**NPY1R Neuropeptide Y receptor type 1, Homo sapiens [P25929]**

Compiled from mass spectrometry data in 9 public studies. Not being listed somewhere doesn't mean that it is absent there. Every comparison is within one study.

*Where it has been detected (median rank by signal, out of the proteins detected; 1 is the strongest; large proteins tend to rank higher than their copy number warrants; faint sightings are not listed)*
* Ewing sarcoma cells | no. 810 of 7300 (1 study)
* stem cell-derived cerebral organoids | no. 2100 of 5600 (1 study)
* HEL cells | no. 2100 of 5500 (1 study)
* Jurkat cells | no. 3900 of 7500 (1 study)
* MCF-7 cells | no. 4300 of 8000 (3 studies, 2200 to 5900)

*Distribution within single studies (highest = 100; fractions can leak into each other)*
* HCC2157 cells 100, BT-549 cells 27, HCC1937 cells 26, MDA-MB-468 cells 24, down to SUM185PE cells 20

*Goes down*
* co-culture with MDA-MB-231 cells (24 h, Transwell) vs culture alone [human MCF7 breast cancer cells]: 1.4-fold (n=3)
* long-term estrogen-deprived (LTED) vs parental, both serum-starved and unstimulated [human MCF7 breast cancer cells]: quantified only in parental 0 min (n=3)
* tamoxifen-resistant (TAMR) vs parental, both serum-starved and unstimulated [human MCF7 breast cancer cells]: quantified only in parental 0 min (n=3)
* long-term estrogen-deprived (LTED) cells in their own estrogen-free medium vs parental cells in normal medium [human MCF7 breast cancer cells]: quantified only in parental (n=3)
* tamoxifen-resistant (TAMR) cells with 4-hydroxytamoxifen vs parental cells in normal medium [human MCF7 breast cancer cells]: quantified only in parental (n=3)
* IFN-γ (48 h) vs no IFN-γ, both with negative control siRNA [human NCI-H1944 lung adenocarcinoma cells]: 1.3-fold (n=3)
* IFN-γ (24 h) vs no IFN-γ, both with PTP4A1 siRNA [human NCI-H1944 lung adenocarcinoma cells]: 1.5-fold (n=3)
* IFN-γ (48 h) vs no IFN-γ, both with PTP4A1 siRNA [human NCI-H1944 lung adenocarcinoma cells]: 1.5-fold (n=3)
* 4 days vs 0 min of differentiation [human pluripotent stem cells differentiating into cerebral organoids]: 3.7-fold (n=4)
* 8 days vs 0 min of differentiation [human pluripotent stem cells differentiating into cerebral organoids]: 4.4-fold (n=4)

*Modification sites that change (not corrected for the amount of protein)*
* S368 phosphorylation (P25929): tamoxifen-resistant (TAMR) vs parental, both serum-starved and unstimulated [human MCF7 breast cancer cells]: 70-fold lower (n=3)
* S368 phosphorylation (P25929): 4 days vs 0 min of differentiation [human pluripotent stem cells differentiating into cerebral organoids]: 3-fold lower (n=4)
* S368 phosphorylation (P25929): 8 days vs 0 min of differentiation [human pluripotent stem cells differentiating into cerebral organoids]: 3.4-fold lower (n=4)
* S368 phosphorylation (P25929): 1 µM L41 (72 h) vs untreated [human U251 glioblastoma cells]: 2.4-fold higher (n=4)
* S368 phosphorylation (P25929): 10 µM L41 (72 h) vs untreated [human U251 glioblastoma cells]: 2-fold higher (n=4)
* S368 phosphorylation (P25929): 10 µM ALGERNON (72 h) vs untreated [human U251 glioblastoma cells]: 1.5-fold lower (n=4)
* S368 phosphorylation (P25929): DYRK1A shRNA vs scramble control, both with doxycycline for 72 h [human U251 glioblastoma cells carrying doxycycline-inducible shRNA]: 2.2-fold higher (n=4)